## Sus scrofa XP_013834901.1, thy-1 membrane glycoprotein isoform X1

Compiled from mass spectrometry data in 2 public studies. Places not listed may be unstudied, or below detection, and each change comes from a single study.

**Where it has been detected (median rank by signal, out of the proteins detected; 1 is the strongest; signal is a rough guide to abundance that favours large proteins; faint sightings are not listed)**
muscle satellite cells — no. 400 of 2700 (1 study)
skeletal muscle (upper arm) — no. 550 of 1600 (1 study)
skeletal muscle — no. 640 of 2100 (1 study)
skeletal muscle (thigh) — no. 640 of 1700 (1 study)
biceps femoris muscle — no. 490 of 910 (1 study)
triceps brachii muscle — no. 600 of 950 (1 study)

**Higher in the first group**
differentiated vs proliferating, DMD [satellite cells isolated from skeletal muscle of 3-day-old pigs and expanded in culture]: 1.8× (n=4)